## Rhodotorula toruloides RHTO_03982 – Proteophosphoglycan ppg4 [M7XIF3]

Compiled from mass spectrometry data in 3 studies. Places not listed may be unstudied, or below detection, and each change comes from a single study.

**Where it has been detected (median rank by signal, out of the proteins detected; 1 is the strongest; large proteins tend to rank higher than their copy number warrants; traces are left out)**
cultured cells | rank 1400 of 2800 (3 studies, 1100 to 1500)

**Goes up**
Rhodotorula toruloides cells grown on xylose in batch bioreactors; 120 h stationary phase vs 48 h exponential phase: 9.7x (n=3)
Rhodotorula toruloides cells grown on xylose in batch bioreactors; 168 h late stationary phase vs 48 h exponential phase: 13x (n=3)